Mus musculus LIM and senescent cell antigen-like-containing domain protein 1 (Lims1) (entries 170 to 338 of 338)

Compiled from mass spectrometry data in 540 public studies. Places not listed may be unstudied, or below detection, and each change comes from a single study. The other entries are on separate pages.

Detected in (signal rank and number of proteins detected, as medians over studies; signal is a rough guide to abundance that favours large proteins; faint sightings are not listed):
* Hepa 1-6 cells: rank 2300 of 6100 (2 studies, 2000 to 2500)
* 3T3-L1 adipocytes: rank 1600 of 3000 (1 study)
* forebrain: rank 2500 of 7600 (1 study)
* Neuro-2a cells: rank 2400 of 6900 (3 studies, 2200 to 3300)
* prefrontal cortex: rank 2300 of 6200 (3 studies, 2200 to 2900)
* cytotoxic T cells: rank 2400 of 6600 (5 studies, 2000 to 2700)
* intestinal epithelial cells: rank 2500 of 7300 (1 study)
* forearm bone: rank 2400 of 6400 (1 study)
* muscle satellite cells: rank 1600 of 2700 (1 study)
* neural progenitor cells: rank 2100 of 4600 (2 studies, 1200 to 3000)
* Th17 cells: rank 2400 of 6000 (1 study)
* immortalized macrophages: rank 2200 of 4900 (1 study)
* pancreatic epithelial cells: rank 2300 of 5400 (1 study)
* B cells: rank 2400 of 6000 (3 studies, 1900 to 3200)
* macrophages: rank 2300 of 5500 (2 studies, 2200 to 2500)
* osteoclasts: rank 1900 of 3400 (1 study)
* N9 microglia: rank 2600 of 6300 (1 study)
* NSC-34 cells: rank 2600 of 6300 (1 study)
* naive CD8+ T cells: rank 2200 of 4700 (2 studies, 1800 to 2600)
* Pfa1 cells: rank 2100 of 4100 (1 study)
* pelvis: rank 2500 of 6100 (1 study)
* liver: rank 2500 of 5700 (48 studies, middle half 2000 to 3000)
* Pfa1 embryonic fibroblasts: rank 1700 of 2800 (1 study)
* neocortex: rank 2400 of 5100 (1 study)
* pancreatic islets: rank 2800 of 7200 (4 studies, 2500 to 3500)
* gastrocnemius muscle: rank 2300 of 4700 (2 studies, 1900 to 2600)
* colon epithelial cells: rank 2500 of 5800 (4 studies, 2100 to 3900)
* preCFU-E bone marrow progenitors: rank 2200 of 4400 (1 study)
* peritoneal exudate cells: rank 2300 of 4700 (1 study)
* hippocampal neurons: rank 2900 of 7300 (2 studies, 1700 to 4000)
* cerebral microvessels: rank 1600 of 2300 (1 study)
* kidney medullary cells: rank 2200 of 4200 (1 study)
* cerebrospinal fluid: rank 1800 of 2800 (1 study)
* retinal progenitor cells: rank 2400 of 4700 (1 study)
* peritoneal mast cells: rank 2300 of 4700 (1 study)
* mini-oocytes: rank 2700 of 6000 (1 study)
* CLU177 cells: rank 2200 of 4100 (1 study)
* embryonic stem cells: rank 2600 of 5700 (14 studies, middle half 2500 to 3100)
* T-cell blasts: rank 2200 of 4100 (1 study)
* Paneth cells (Mus musculus with Salmonella enterica): rank 2300 of 4600 (1 study)
* spinal cord stem cell cultures: rank 2400 of 4900 (1 study)
* cortical GFP-negative cells: rank 2400 of 4700 (1 study)
* intestinal crypts: rank 2100 of 3800 (2 studies, 1700 to 2600)
* testis: rank 2800 of 6600 (6 studies, 2300 to 3800)
* Ba/F3 cells: rank 2600 of 5300 (2 studies, 2000 to 3200)
* thalamus: rank 3400 of 8800 (1 study)
* pluripotent stem cells: rank 3000 of 7000 (1 study)
* cortico-hippocampal neurons: rank 2200 of 3800 (1 study)
* hepatocytes: rank 3200 of 7700 (2 studies, 2500 to 3900)
* RAW264.7 cells (Mus musculus with Streptococcus suis): rank 2000 of 2800 (1 study)
* J774A.1 cells: rank 2800 of 5900 (1 study)
* cortical neurons: rank 2700 of 5200 (4 studies, 2300 to 3300)
* colon epithelium (Mus musculus with Citrobacter rodentium): rank 3000 of 6300 (1 study)
* neuroblastoma tumor: rank 3400 of 8200 (2 studies, 1900 to 4900)
* activated B cells: rank 3300 of 7800 (2 studies, 2000 to 4600)
* astrocytes: rank 3100 of 6800 (2 studies, 2100 to 4100)
* brain: rank 3100 of 6600 (19 studies, middle half 2600 to 3300)
* pancreas: rank 3300 of 7400 (2 studies)
* Paneth cells: rank 2600 of 4600 (1 study)
* gastruloids: rank 2700 of 5000 (1 study)
* ML-1 cells: rank 3300 of 7000 (1 study)
* kidney tubules: rank 3100 of 6100 (2 studies, 2400 to 3700)
* hypothalamus: rank 3300 of 6700 (4 studies, 3100 to 3400)
* MH22a cells: rank 3200 of 6300 (1 study)
* CGR8 cells: rank 3300 of 6000 (1 study)
* spermatogonia: rank 2900 of 4600 (1 study)
* hippocampus: rank 3400 of 5800 (13 studies, middle half 2900 to 3700)
* cerebral cortex: rank 3700 of 7000 (5 studies, 2000 to 3900)
* striatum: rank 3900 of 7800 (3 studies, 3500 to 4000)
* LM3 cells: rank 3600 of 5800 (1 study)
* retina: rank 4000 of 6900 (2 studies, 3800 to 4200)
* cerebellum: rank 3800 of 6000 (3 studies, 2900 to 4100)
* primary neurons: rank 5000 of 9200 (1 study)
* MIN6 cells: rank 5600 of 8300 (1 study)

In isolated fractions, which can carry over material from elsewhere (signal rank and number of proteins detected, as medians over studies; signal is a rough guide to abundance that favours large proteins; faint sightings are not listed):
* Melan-A cells, extracellular vesicles: rank 100 of 830 (1 study)
* brain endothelial cells, extracellular vesicles: rank 270 of 4900 (1 study)
* lung, nuclear extract: rank 450 of 7400 (1 study)
* heart left ventricle, soluble fraction: rank 320 of 3800 (1 study)
* blood plasma, extracellular vesicles: rank 240 of 1500 (1 study)
* C2C12 cells, cytoplasm: rank 600 of 6900 (1 study)
* lung, extracellular vesicles: rank 400 of 2600 (1 study)
* bone marrow neutrophils, neutrophil extracellular traps: rank 580 of 4600 (1 study)
* bone marrow neutrophils, neutrophil extracellular traps (Mus musculus with SFTS virus): rank 730 of 4200 (1 study)
* MC3T3-E1 cells, matrix vesicles: rank 460 of 1600 (1 study)
* primary myoblasts, cytoplasm: rank 720 of 3800 (1 study)
* embryonic fibroblasts, chromatin gradient fraction 4: rank 510 of 1900 (1 study)
* tail tendon, soluble fraction: rank 600 of 2600 (1 study)
* bone marrow, membranes: rank 1100 of 8500 (1 study)
* heart, mitochondria: rank 560 of 2000 (1 study)
* brain microvessels, microvascular fragments: rank 1200 of 9100 (1 study)
* spleen, integral membranes: rank 610 of 2200 (1 study)
* T-cell blasts, T-cell immunological synaptosomes: rank 760 of 3300 (1 study)
* heart, membranes: rank 980 of 4900 (1 study)
* small intestinal epithelial cells, cytosol: rank 1000 of 4900 (1 study)
* bone marrow, cytoplasm: rank 1200 of 7300 (1 study)
* dermal microvascular endothelial cells, extracellular vesicles: rank 840 of 3300 (1 study)
* kidney, nuclear extract: rank 1300 of 7200 (1 study)
* mesothelial cells, cytosol: rank 1100 of 4200 (1 study)
* embryonic fibroblasts, membranes: rank 1100 of 3700 (1 study)
* MH-S cells, extracellular vesicles: rank 1200 of 4300 (1 study)
* gonadal white adipocytes, culture medium: rank 1800 of 6900 (1 study)

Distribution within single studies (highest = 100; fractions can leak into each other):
* mesangial cells 100, podocytes 48, glomerular endothelial cells 13
* kidney 100, liver 43, brain 40
* lung 100, spleen 16, thymus 12
* microglia 100, cultured microglia 71, BV-2 cells 34
* kidney 100, liver 49, brain 40
* sciatic nerve 100, dorsal root ganglion 96, paw skin 77, dorsal spinal cord 22
* fractions of 4T1 cells: small extracellular vesicles 100, large extracellular vesicles 44, blebbisomes 26, 2800 g pellet 26, down to motile vesicles 11

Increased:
* secreted proteins in concentrated culture supernatant of mouse 9091 pancreatic cancer cells | trametinib plus nintedanib (3 days) vs untreated | 1.9x (n=3)
* secreted proteins in concentrated culture supernatant of mouse 9091 pancreatic cancer cells | trametinib plus nintedanib (7 days) vs untreated | 1.8x (n=3)
* membrane fraction of bone marrow cells from INR leukemic mice co-cultured with bone marrow endothelial cells | Compound 27 Elovl1 inhibitor (7 days) vs vehicle | 2.2x (n=3)
* corpus callosum of mice | lysolecithin lesion at 7 dpi vs no injection | 1.6x (n=4)
* corpus callosum of mice | lysolecithin lesion at 14 dpi vs no injection | 1.8x (n=5)
* neutrophils differentiated from mouse Hoxb8 cells for 4 days vs mouse Hoxb8 cell-derived progenitors, before differentiation | day 4 neutrophils vs day 0 progenitors, control cells | 2.4x (n=3)
* immortalized mouse macrophages (wild type) | LPS (6 h) vs untreated | 1.8x (n=3)
* inguinal white adipose tissue of adult male C57BL/6J mice | high-fat diet-induced obesity vs chow-fed control | 2x (n=5)
* kidney of adult mice | unilateral ureteral obstruction vs sham operation | 2x (n=5)
* whole lenses of postnatal day 30 C57BL/6J mice vs whole lenses of postnatal day 1 C57BL/6J mice | postnatal day 30 vs postnatal day 1, wild type | 1.6x (n=3)
* liver of mice | advanced NASH (fibrotic) vs normal | 2.4x (n=8)
* mouse macrophages in culture | Neisseria OMVs (50 µg/mL, 24 h) vs PBS | 1.5x (n=3)
* mouse NIH-3T3 fibroblasts | valinomycin with oleic acid vs valinomycin alone | quantified only in Valinomycin + oleic acid (n=3)
* oocytes isolated from mouse ovaries | postnatal day 15 vs day 10 | 2.7x (n=6)
* phagosomes isolated from RAW264.7 mouse macrophages | IFN-γ activation vs resting | quantified only in IFN-γ (n=3)
* testis of six-week-old male C57 mice | NHWD870 (4 mg/kg, 3 weeks) vs untreated | 1.3x (n=3)

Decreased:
* B cells purified from lymph nodes of adult C57BL/6 mice | anti-IgM + anti-CD40 (40 h) vs naive | 1.5x (n=3)
* blood plasma of haptoglobin-knockout mice | 5 days after Trypanosoma brucei brucei infection vs before infection, in haptoglobin-knockout mice | quantified only in Hp-/-, uninfected (n=4)
* primary CD4+ T cells from mice transduced with an empty vector | CD3/CD28 activation for 48 h vs non-stimulated, empty vector | 1.5x (n=4)
* decellularized extracellular matrix of colon from mice | DSS colitis day 10 vs healthy | 1.6x (n=5)
* decellularized extracellular matrix of colon from mice | DSS colitis day 38 vs healthy | 2.1x (n=5)
* EpCAM+ colonic epithelial cells sorted from distal colon of C57BL/6 mice | wild-type C. rodentium-attached cells (6 dpi) vs uninfected | 1.6x (n=3)
* EpCAM+ colonic epithelial cells sorted from distal colon of C57BL/6 mice | CRM12 C. rodentium-attached cells (6 dpi) vs uninfected | 1.5x (n=3)
* medium conditioned for 24 h by gonadal white adipose tissue adipocytes from high-fat-diet-fed mice | medium from Atg7 knockout adipocytes vs medium from wild type adipocytes, both on high-fat diet | 1.7x (n=4)
* intestinal epithelial cells isolated from the colon of mice | wild-type Citrobacter rodentium infection vs uninfected | 1.5x (n=2)
* extracellular vesicles from J774 mouse macrophage cultures | Coxiella burnetii infection vs uninfected | 1.7x
* lung tissue of mice | bleomycin vs saline, in Vcan heterozygous mice | 1.6x (n=3)
* mouse embryonic fibroblast (MEF) cells | osmotic stress (sucrose 450 mosm/L, 24 h) vs control medium, both mock transfected | 1.9x (n=5)
* mouse embryonic fibroblast (MEF) cells | osmotic stress (sucrose 450 mosm/L, 24 h) vs control medium, both Bpgm knockdown | 1.8x (n=5)
* MutuDC dendritic cell line from mouse | CpG vs mock | 1.5x (n=3)
* NIH3T3 mouse fibroblast stable clones expressing human Erk1 | day 3 vs day 1 after plating, Erk1 R84S | 1.6x (n=3)
* superior mesenteric artery of 14-week-old mice | smooth muscle-specific LRP1 knockout vs wild type | 2x (n=4)
* triceps muscle of mice | exercise training vs sedentary | 1.6x (n=5)

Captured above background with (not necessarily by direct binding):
* streptavidin pull-downs of biotin-tetrazine clicked proteins from mouse DC2.4 dendritic cells | 10 µM sterculic acid vs vehicle, both after 100 ng/mL LPS for 24 h | 2.2x (n=3)
* streptavidin pull-downs of biotinylated proteins from mouse im-PSC-C2 pancreatic fibroblasts | BirA*-ILK proximity labelling vs BirA* control | quantified only in ILK bait (n=3)
* streptavidin pull-downs of biotinylated proteins from mouse im-PSC-C2 pancreatic fibroblasts | BirA*-α-parvin proximity labelling vs BirA* control | quantified only in α-Parvin bait (n=3)
* streptavidin pull-downs from sternocleidomastoid muscle of biotin-injected mice | neurofascin-155-TurboID proximity labelling vs no-TurboID control | quantified only in Nfasc-TurboID (n=2)

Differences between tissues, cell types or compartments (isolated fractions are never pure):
* extracellular vesicles from mouse 4T1 breast cancer cells | MoVes vs small EVs | 6.9x lower (n=3)
* extracellular vesicles from mouse 4T1 breast cancer cells | MoVes vs large EVs | 3.9x lower (n=3)
* Mus musculus | brain capillary fraction vs whole brain lysate | 1.8x higher (n=4)
* Mus musculus | isolated brain endothelial cells vs full brain tissue | 11x higher (n=4)
* Mus musculus | cTECs vs mTECs | 1.3x higher (n=3)
* Mus musculus | dorsal spinal cord vs dorsal root ganglia | 4.3x lower (n=6)
* Mus musculus | kidney vs brain | 2.5x higher (n=2)
* Mus musculus | kidney vs brain | 2.4x higher (n=2)
* Mus musculus nuclear extract | kidney vs liver, ZT4 | 3.4x higher (n=3)
* Mus musculus nuclear extract | kidney vs liver, ZT7 | 1.9x higher (n=3)
* Mus musculus nuclear extract | kidney vs liver, ZT10 | 1.9x higher (n=3)
* heart tissue of mice | left atrium vs left ventricle | 1.8x lower (n=3)
* Mus musculus nuclear extract | lung vs liver, ZT7 | 7.1x higher (n=3)
* Mus musculus nuclear extract | lung vs liver, ZT10 | 10x higher (n=3)
* Mus musculus | mesangial cells vs endothelial cells | 7.7x higher (n=5)
* Mus musculus | podocytes vs endothelial cells | 3.3x higher (n=5)
* Mus musculus | preCFU-E vs preMegE, both wild type | 1.5x lower (n=3)
* Mus musculus | epithelial cell-enriched fraction vs whole jejunum tissue | 3.1x lower (n=9)
* Mus musculus T-cell blasts | TIS vs parental cell lysate | 10x higher (n=3)
* Mus musculus T-cell blasts | exosomes vs parental cell lysate | 4.4x higher (n=3)
* Mus musculus T-cell blasts | TIS vs parental cell lysate | 6.7x higher (n=3)

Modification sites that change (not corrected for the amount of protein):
* S319 phosphorylation (Q99JW4): ULK1/ULK2 double knockout mouse embryonic fibroblasts | HBSS starvation (1 h) vs fed DMEM, in ULK1-re-expressing cells | 1.6x lower (n=5)
* Y244 phosphotyrosine (Q99JW4): mouse NMuMG mammary epithelial cells stably expressing the indicated construct | Fgfr2 lacking exon 18 vs full-length Fgfr2 | 1.7x higher (n=3)
* Y304 phosphotyrosine (Q99JW4): mouse NMuMG mammary epithelial cells stably expressing the indicated construct | Fgfr2 lacking exon 18 vs full-length Fgfr2 | quantified only in Fgfr2-FL (n=3)